# Sus scrofa XP_013841770.2 (stomatin-like protein 2, mitochondrial)

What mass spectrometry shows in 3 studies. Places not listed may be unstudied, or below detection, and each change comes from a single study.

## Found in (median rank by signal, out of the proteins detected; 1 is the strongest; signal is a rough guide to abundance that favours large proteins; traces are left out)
* muscle satellite cells: no. 1100 of 2700 (1 study)
* heart: no. 1100 of 1700 (1 study)
* skeletal muscle (thigh): no. 1100 of 1700 (1 study)